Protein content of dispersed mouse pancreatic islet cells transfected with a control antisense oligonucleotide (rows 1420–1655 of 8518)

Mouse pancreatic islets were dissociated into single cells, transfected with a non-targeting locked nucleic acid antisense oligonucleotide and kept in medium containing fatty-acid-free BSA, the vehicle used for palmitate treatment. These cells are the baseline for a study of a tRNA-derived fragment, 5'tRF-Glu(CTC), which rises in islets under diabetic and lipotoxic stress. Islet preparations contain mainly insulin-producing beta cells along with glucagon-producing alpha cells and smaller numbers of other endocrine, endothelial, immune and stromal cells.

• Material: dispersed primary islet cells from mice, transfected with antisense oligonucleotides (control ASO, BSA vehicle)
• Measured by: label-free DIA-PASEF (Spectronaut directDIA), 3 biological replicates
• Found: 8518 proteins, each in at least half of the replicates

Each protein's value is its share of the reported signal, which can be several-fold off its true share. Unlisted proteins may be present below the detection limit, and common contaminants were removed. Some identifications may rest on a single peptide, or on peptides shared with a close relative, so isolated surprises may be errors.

| gene name | name | share (%) |
| --- | --- | --- |
| Vim | Vimentin | 0.014 |
| Psph | Phosphoserine phosphatase | 0.014 |
| Arf5 | ADP-ribosylation factor 5 | 0.014 |
| Cox4i1 | Cytochrome c oxidase subunit 4 isoform 1, mitochondrial | 0.014 |
| Cds2 | Phosphatidate cytidylyltransferase 2 | 0.014 |
| Actbl2 | Beta-actin-like protein 2 | 0.014 |
| Prkar2a | cAMP-dependent protein kinase type II-alpha regulatory subunit | 0.014 |
| Myh11 | Myosin, heavy polypeptide 11, smooth muscle | 0.014 |
| Cnot1 | CCR4-NOT transcription complex subunit 1 | 0.014 |
| Stoml2 | Stomatin-like protein 2, mitochondrial | 0.014 |
| Pnlip | Pancreatic triacylglycerol lipase | 0.014 |
| Pafah1b3 | Platelet-activating factor acetylhydrolase IB subunit alpha1 | 0.014 |
| Shmt1 | Serine hydroxymethyltransferase, cytosolic | 0.014 |
| Septin7 | Septin | 0.014 |
| Dcaf8 | DDB1- and CUL4-associated factor 8 | 0.014 |
| Psat1 | Phosphoserine aminotransferase | 0.014 |
| Tor1aip1 | Torsin-1A-interacting protein 1 | 0.014 |
| Stat6 | Signal transducer and transcription activator 6 | 0.014 |
| Tpm3-rs7 | Tropomyosin 3, related sequence 7 | 0.014 |
| Dnajc10 | DnaJ homolog subfamily C member 10 | 0.014 |
| Tfg | TFG protein | 0.014 |
| Rsu1 | Ras suppressor protein 1 | 0.014 |
| Babam2 | BRISC and BRCA1-A complex member 2 | 0.014 |
| Zmpste24 | CAAX prenyl protease 1 homolog | 0.014 |
| Golga5 | Golgin subfamily A member 5 | 0.014 |
| Hnrnpr | Heterogeneous nuclear ribonucleoprotein R | 0.014 |
| Ndufb4 | NADH dehydrogenase [ubiquinone] 1 beta subcomplex subunit 4 | 0.014 |
| Ank2 | Ankyrin-2 | 0.014 |
| Mpp7 | MAGUK p55 subfamily member 7 | 0.014 |
| Sec16a | Protein transport protein Sec16A | 0.014 |
| Nptn | Neuroplastin | 0.014 |
| Lcn2 | Neutrophil gelatinase-associated lipocalin | 0.014 |
| Orc3 | Origin recognition complex subunit 3 | 0.014 |
| Eps15l1 | Epidermal growth factor receptor substrate 15-like 1 | 0.014 |
| Rab8a | Ras-related protein Rab-8A | 0.014 |
| Mapre3 | Microtubule-associated protein, RP/EB family, member 3 | 0.014 |
| Khsrp | Far upstream element-binding protein 2 | 0.014 |
| Vps35l | VPS35 endosomal protein-sorting factor-like | 0.014 |
| H2-D1 | H-2 class I histocompatibility antigen, D-B alpha chain | 0.014 |
| Eif2b3 | Translation initiation factor eIF2B subunit gamma | 0.014 |
| Ndufa6 | NADH dehydrogenase [ubiquinone] 1 alpha subcomplex subunit 6 | 0.014 |
| Rnaset2a/Rnaset2b | Ribonuclease T2-A | 0.014 |
| Dst | Dystonin | 0.013 |
| Ipo7 | Importin-7 | 0.013 |
| Txnrd2 | Thioredoxin reductase 2, mitochondrial | 0.013 |
| Nipsnap3b | Protein NipSnap homolog 3B | 0.013 |
| Rab12 | Ras-related protein Rab-12 | 0.013 |
| Lnpep | Leucyl-cystinyl aminopeptidase | 0.013 |
| Rcn2 | Reticulocalbin-2 | 0.013 |
| Eif1ax | Eukaryotic translation initiation factor 1A, X-chromosomal | 0.013 |
| Wdr37 | WD repeat-containing protein 37 | 0.013 |
| Ctrl | Chymopasin | 0.013 |
| Ptgr3 | Prostaglandin reductase-3 | 0.013 |
| Plaa | Phospholipase A-2-activating protein | 0.013 |
| Ddx19b | RNA helicase | 0.013 |
| Hnrnpa0 | Heterogeneous nuclear ribonucleoprotein A0 | 0.013 |
| Me1 | NADP-dependent malic enzyme | 0.013 |
| Golph3 | Golgi phosphoprotein 3 | 0.013 |
| Acyp1 | Acylphosphatase-1 | 0.013 |
| Vps33a | Vacuolar protein sorting-associated protein 33A | 0.013 |
| Fam20b | Glycosaminoglycan xylosylkinase | 0.013 |
| Ap2s1 | AP-2 complex subunit sigma | 0.013 |
| Pabpc4 | Polyadenylate-binding protein | 0.013 |
| Galnt14 | Polypeptide N-acetylgalactosaminyltransferase | 0.013 |
| Cul4a | Cullin-4A | 0.013 |
| Gna11 | Guanine nucleotide-binding protein subunit alpha-11 | 0.013 |
| Dennd4c | DENN domain-containing protein 4C | 0.013 |
| Ppme1 | Protein phosphatase methylesterase 1 | 0.013 |
| Eif2b4 | Translation initiation factor eIF2B subunit delta | 0.013 |
| Glb1l2 | Beta-galactosidase | 0.013 |
| Msi2 | RNA-binding protein Musashi homolog 2 | 0.013 |
| Rbm47 | RNA-binding protein 47 | 0.013 |
| Slc30a7 | Zinc transporter 7 | 0.013 |
| Ap1g1 | AP-1 complex subunit gamma-1 | 0.013 |
| Cant1 | Soluble calcium-activated nucleotidase 1 | 0.013 |
| Atad1 | Outer mitochondrial transmembrane helix translocase | 0.013 |
| Abcf1 | ATP-binding cassette sub-family F member 1 | 0.013 |
| Fam98b | Protein FAM98B | 0.013 |
| Atp6v1c1 | V-type proton ATPase subunit C 1 | 0.013 |
| Frzb | Secreted frizzled-related protein 3 | 0.013 |
| Myo1b | Unconventional myosin-Ib | 0.013 |
| Dhrs1 | Dehydrogenase/reductase SDR family member 1 | 0.013 |
| Hsd17b4 | Peroxisomal multifunctional enzyme type 2 | 0.013 |
| Snx6 | Sorting nexin-6 | 0.013 |
| Cmbl | Carboxymethylenebutenolidase homolog | 0.013 |
| Tsn | Translin | 0.013 |
| Rragd | Ras-related GTP-binding protein D | 0.013 |
| Pyy | Peptide YY | 0.013 |
| Mtfr1l | Mitochondrial fission regulator 1-like | 0.013 |
| Snrnp40 | U5 small nuclear ribonucleoprotein 40 kDa protein | 0.013 |
| Dennd11 | DENN domain-containing protein 11 | 0.013 |
| Nop56 | Nucleolar protein 56 | 0.013 |
| Cybc1 | Cytochrome b-245 chaperone 1 | 0.013 |
| Rab3b | Ras-related protein Rab-3B | 0.013 |
| Fuca1 | Tissue alpha-L-fucosidase | 0.013 |
| Dnajc11 | DnaJ homolog subfamily C member 11 | 0.013 |
| Bzw1 | eIF5-mimic protein 2 | 0.013 |
| Larp1 | La-related protein 1 | 0.013 |
| Sirt2 | NAD-dependent protein deacetylase sirtuin-2 | 0.013 |
| Alg5 | Dolichyl-phosphate beta-glucosyltransferase | 0.013 |
| Srpk2 | non-specific serine/threonine protein kinase | 0.013 |
| Hibadh | 3-hydroxyisobutyrate dehydrogenase, mitochondrial | 0.013 |
| Gatd1 | Glutamine amidotransferase-like class 1 domain-containing protein 1 | 0.013 |
| Napg | Gamma-soluble NSF attachment protein | 0.013 |
| Rnf141 | RING finger protein 141 | 0.013 |
| Vkorc1l1 | Vitamin K epoxide reductase complex subunit 1-like protein 1 | 0.013 |
| Ppp4r4 | Serine/threonine-protein phosphatase 4 regulatory subunit 4 | 0.013 |
| H1-5 | Histone H1.5 | 0.013 |
| Emd | Emerin | 0.013 |
| Ufm1 | Ubiquitin-fold modifier 1 | 0.013 |
| Itga3 | Integrin alpha-3 | 0.013 |
| Maged1 | Melanoma-associated antigen D1 | 0.013 |
| Ptpn23 | Tyrosine-protein phosphatase non-receptor type 23 | 0.013 |
| Scp2 | Sterol carrier protein 2 | 0.013 |
| Nck2 | Cytoplasmic protein NCK2 | 0.013 |
| Cul5 | Cullin 5 | 0.013 |
| Gramd2b | GRAM domain-containing protein 2B | 0.013 |
| Ttll12 | Tubulin--tyrosine ligase-like protein 12 | 0.013 |
| Galnt1 | Polypeptide N-acetylgalactosaminyltransferase 1 | 0.013 |
| Prom1 | Prominin 1 | 0.013 |
| Abca3 | Phospholipid-transporting ATPase ABCA3 | 0.013 |
| Gnl1 | Guanine nucleotide-binding protein-like 1 | 0.013 |
| Ap3b2 | AP-3 complex subunit beta-2 | 0.013 |
| Smarcc2 | SWI/SNF related, matrix associated, actin dependent regulator of chromatin, subfamily c, member 2 | 0.013 |
| Prkar2b | cAMP-dependent protein kinase type II-beta regulatory subunit | 0.013 |
| Ykt6 | Synaptobrevin homolog YKT6 | 0.013 |
| Htt | Huntingtin | 0.013 |
| Gnaz | Guanine nucleotide-binding protein G(z) subunit alpha | 0.013 |
| Ppm1g | Protein phosphatase 1G | 0.013 |
| Skic3 | Superkiller complex protein 3 | 0.013 |
| Ndufs4 | NADH dehydrogenase [ubiquinone] iron-sulfur protein 4, mitochondrial | 0.013 |
| Alad | Delta-aminolevulinic acid dehydratase | 0.013 |
| Hspa4l | Heat shock 70 kDa protein 4L | 0.013 |
| Fnta | Protein farnesyltransferase/geranylgeranyltransferase type-1 subunit alpha | 0.013 |
| Asl | Argininosuccinate lyase | 0.013 |
| Mtdh | Protein LYRIC | 0.012 |
| Skic8 | Superkiller complex protein 8 | 0.012 |
| Fnbp4 | Formin-binding protein 4 | 0.012 |
| Trappc8 | Trafficking protein particle complex 8 | 0.012 |
| Arhgef16 | Rho guanine nucleotide exchange factor 16 | 0.012 |
| Dnajc25 | DnaJ homolog subfamily C member 25 | 0.012 |
| Gspt2 | Eukaryotic peptide chain release factor GTP-binding subunit ERF3B | 0.012 |
| Acad8 | Isobutyryl-CoA dehydrogenase, mitochondrial | 0.012 |
| Setd3 | Actin-histidine N-methyltransferase | 0.012 |
| Naxd | ATP-dependent (S)-NAD(P)H-hydrate dehydratase | 0.012 |
| Sptbn2 | Spectrin beta chain | 0.012 |
| Sugt1 | Protein SGT1 homolog | 0.012 |
| Ubxn4 | UBX domain-containing protein 4 | 0.012 |
| Ctsz | Cathepsin Z | 0.012 |
| Cd82 | CD82 antigen | 0.012 |
| Cd44 | CD44 antigen | 0.012 |
| Eif4h | Eukaryotic translation initiation factor 4H | 0.012 |
| Coro1b | Coronin-1B | 0.012 |
| Akr1b10 | Aldo-keto reductase family 1, member B10 | 0.012 |
| Tmx4 | Thioredoxin-related transmembrane protein 4 | 0.012 |
| Arpc5l | Actin-related protein 2/3 complex subunit 5-like protein | 0.012 |
| Ago1 | Protein argonaute-1 | 0.012 |
| 2900026A02Rik | RIKEN cDNA 2900026A02 gene | 0.012 |
| Lima1 | LIM domain and actin-binding protein 1 | 0.012 |
| Csrp1 | Cysteine and glycine-rich protein 1 | 0.012 |
| Pin1 | Peptidyl-prolyl cis-trans isomerase NIMA-interacting 1 | 0.012 |
| Eef1a2 | Elongation factor 1-alpha 2 | 0.012 |
| Dguok | Deoxyguanosine kinase, mitochondrial | 0.012 |
| Nedd4 | E3 ubiquitin-protein ligase NEDD4 | 0.012 |
| Cept1 | Choline/ethanolaminephosphotransferase 1 | 0.012 |
| Sfxn3 | Sideroflexin-3 | 0.012 |
| Golim4 | Golgi integral membrane protein 4 | 0.012 |
| Ehd2 | EH domain-containing protein 2 | 0.012 |
| Afg1l | AFG1-like ATPase | 0.012 |
| Rab22a | Ras-related protein Rab-22A | 0.012 |
| Aprt | Adenine phosphoribosyltransferase | 0.012 |
| Arsb | Arylsulfatase B | 0.012 |
| Cdv3 | Protein CDV3 | 0.012 |
| Esyt2 | Extended synaptotagmin-2 | 0.012 |
| Gpc4 | Glypican-4 | 0.012 |
| Abhd15 | Protein ABHD15 | 0.012 |
| Ptgr1 | Prostaglandin reductase 1 | 0.012 |
| Syt5 | Synaptotagmin-5 | 0.012 |
| Avl9 | Late secretory pathway protein AVL9 homolog | 0.012 |
| Kyat1 | Kynurenine--oxoglutarate transaminase 1 | 0.012 |
| Txlna | Alpha-taxilin | 0.012 |
| Ndufs5 | NADH dehydrogenase [ubiquinone] iron-sulfur protein 5 | 0.012 |
| Ganc | Neutral alpha-glucosidase C | 0.012 |
| Ugt1a6 | UDP-glucuronosyltransferase 1A6 | 0.012 |
| Kyat3 | Kynurenine--oxoglutarate transaminase 3 | 0.012 |
| Lrrc57 | Leucine rich repeat containing 57 | 0.012 |
| Rufy3 | RUN and FYVE domain containing 3 | 0.012 |
| Enoph1 | Enolase-phosphatase E1 | 0.012 |
| Dnajb9 | DnaJ homolog subfamily B member 9 | 0.012 |
| Ppm1l | Protein phosphatase 1L | 0.012 |
| Bcap31 | B-cell receptor-associated protein 31 | 0.012 |
| Tjp1 | Tight junction protein 1 | 0.012 |
| Gosr2 | Golgi SNAP receptor complex member 2 | 0.012 |
| Rnmt | mRNA cap guanine-N(7) methyltransferase | 0.012 |
| Ppox | Protoporphyrinogen oxidase | 0.012 |
| Niban2 | Protein Niban 2 | 0.012 |
| Tollip | Toll-interacting protein | 0.012 |
| Abcb7 | Iron-sulfur clusters transporter ABCB7, mitochondrial | 0.012 |
| Apex1 | DNA repair nuclease/redox regulator APEX1 | 0.012 |
| Pax6 | Paired box protein Pax-6 | 0.012 |
| Akr1e2 | 1,5-anhydro-D-fructose reductase | 0.012 |
| Cryzl2 | Quinone oxidoreductase-like protein 2 | 0.012 |
| Rassf5 | Ras association domain-containing protein 5 | 0.012 |
| Vps51 | Vacuolar protein sorting-associated protein 51 homolog | 0.012 |
| Phpt1 | 14 kDa phosphohistidine phosphatase | 0.012 |
| Pmpcb | Mitochondrial-processing peptidase subunit beta | 0.012 |
| Mfhas1 | Malignant fibrous histiocytoma-amplified sequence 1 homolog | 0.012 |
| Osbpl9 | Oxysterol-binding protein-related protein 9 | 0.012 |
| Psmb7 | Proteasome subunit beta type-7 | 0.012 |
| Grb2 | Growth factor receptor-bound protein 2 | 0.012 |
| Slc30a8 | Proton-coupled zinc antiporter SLC30A8 | 0.012 |
| Pgp | Glycerol-3-phosphate phosphatase | 0.012 |
| Ppp2r2d | Serine/threonine-protein phosphatase 2A 55 kDa regulatory subunit B delta isoform | 0.012 |
| Tnpo3 | Transportin-3 | 0.012 |
| Gla | Alpha-galactosidase A | 0.012 |
| Pde12 | 2',5'-phosphodiesterase 12 | 0.012 |
| Mat2b | Methionine adenosyltransferase 2 subunit beta | 0.012 |
| Acsf3 | Malonate--CoA ligase ACSF3, mitochondrial | 0.012 |
| Tspan13 | Tetraspanin-13 | 0.012 |
| Dmbt1 | Scavenger receptor cysteine-rich domain-containing protein DMBT1 | 0.012 |
| Tbc1d1 | TBC1 domain family member 1 | 0.012 |
| Stx3 | Syntaxin-3 | 0.012 |
| Vps26b | Vacuolar protein sorting-associated protein 26B | 0.012 |
| Bbs7 | BBSome complex member BBS7 | 0.012 |
| Hdgf | Hepatoma-derived growth factor | 0.012 |
| Ank3 | Ankyrin-3 | 0.012 |
| Amfr | E3 ubiquitin-protein ligase AMFR | 0.012 |
| Ints12 | Integrator complex subunit 12 | 0.012 |
| Exoc7 | Exocyst complex component 7 | 0.012 |
| Phactr1 | Phosphatase and actin regulator 1 | 0.012 |
| Tapbp | Tapasin | 0.012 |
| Gfm2 | Ribosome-releasing factor 2, mitochondrial | 0.012 |
| Bccip | BRCA2 and CDKN1A-interacting protein | 0.012 |
| Cdk5 | Cyclin-dependent kinase 5 | 0.012 |
| Cpne1 | Copine-1 | 0.012 |
| Smu1 | WD40 repeat-containing protein SMU1 | 0.012 |